5572553 (E3 SUMO-protein ligase RanBP2) in Aedes aegypti [A0A6I8TZ83]

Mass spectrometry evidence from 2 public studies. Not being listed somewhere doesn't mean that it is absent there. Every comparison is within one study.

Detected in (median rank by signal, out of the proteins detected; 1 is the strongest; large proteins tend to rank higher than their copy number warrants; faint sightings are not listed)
- testis (Aedes aegypti with Wolbachia pipientis): #400 of 2400 (1 study)
- Aag-2 cells: #790 of 1400 (1 study)
- Aag-2 cells (Aedes aegypti with Chikungunya virus): #770 of 1300 (1 study)

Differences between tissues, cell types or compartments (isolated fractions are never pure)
- Aedes aegypti | early embryo vs testis | 4.1-fold lower (n=3)